# SRGAP2C, SLIT-ROBO Rho GTPase-activating protein 2C in Homo sapiens [P0DJJ0]

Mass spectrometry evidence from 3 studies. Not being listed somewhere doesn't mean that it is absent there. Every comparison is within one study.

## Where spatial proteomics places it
* cytosol: NCI-H2009 cells

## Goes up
* human ReNcell neural stem cells differentiated into neurons | day 8 vs day 0 of neuronal induction, 2D culture | 1.4× (n=2)

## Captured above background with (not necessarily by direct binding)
* GFP-Trap pull-downs from human HEK293 cells overexpressing EGFP-tagged constructs | EGFP-MAST1 truncation mast27 pull-down vs EGFP alone | quantified only in MAST1 trunc 27 (n=3)
* GFP-Trap pull-downs from human HEK293 cells overexpressing EGFP-tagged constructs | EGFP-MAST1 truncation mast116 pull-down vs EGFP alone | quantified only in MAST1 trunc 116 (n=3)
* GFP-Trap pull-downs from human HEK293 cells overexpressing EGFP-tagged constructs | EGFP-MAST1 truncation mast168 pull-down vs EGFP alone | quantified only in MAST1 trunc 168 (n=3)